Caenorhabditis elegans ubxn-6 UBX domain-containing protein 6

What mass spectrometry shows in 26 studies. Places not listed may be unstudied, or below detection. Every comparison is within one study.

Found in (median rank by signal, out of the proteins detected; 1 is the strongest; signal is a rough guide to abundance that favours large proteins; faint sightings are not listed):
  embryo | #540 of 1900 (1 study)
  adult worm | #760 of 1900 (1 study)
  dauer larva | #1200 of 3100 (1 study)
  whole organism | #1600 of 4100 (6 studies, 1400 to 2300)
  whole animal | #1900 of 4700 (4 studies, 1200 to 2000)
  whole body | #2000 of 5100 (8 studies, middle half 1400 to 2400)
  gonad | #1500 of 2500 (1 study)
  L4 larva | #2400 of 6000 (1 study)
  young adult | #2400 of 4900 (1 study)
  gravid adult | #2100 of 3400 (1 study)
  larva | #2100 of 3300 (1 study)

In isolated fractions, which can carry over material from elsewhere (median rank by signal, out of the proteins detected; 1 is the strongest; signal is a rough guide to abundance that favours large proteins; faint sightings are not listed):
  whole-animal lysate, soluble fraction | #1000 of 4000 (1 study)
  whole animal, insoluble fraction | #1000 of 3900 (1 study)

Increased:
  adult day 10 vs adult day 1 — single whole adult Caenorhabditis elegans worms — 2.6× (n=10)
  adult day 5 vs adult day 1 — single whole adult Caenorhabditis elegans worms — 1.7× (n=11)

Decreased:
  L3 larvae (exiting dauer) vs dauer larvae — whole daf-2(e1370) mutant Caenorhabditis elegans larvae — 4.9× (n=3)
  daf-2(e1370) vs wild type, both at day 15 of adulthood — whole adult C. elegans worms — 2.1× (n=4)

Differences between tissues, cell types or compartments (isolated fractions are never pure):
  gonad vs intestine, single-worm tissue — Caenorhabditis elegans — 4.4× higher (n=6)
  gonad vs intestine, tissue pooled from five worms — Caenorhabditis elegans — 3.8× higher (n=4)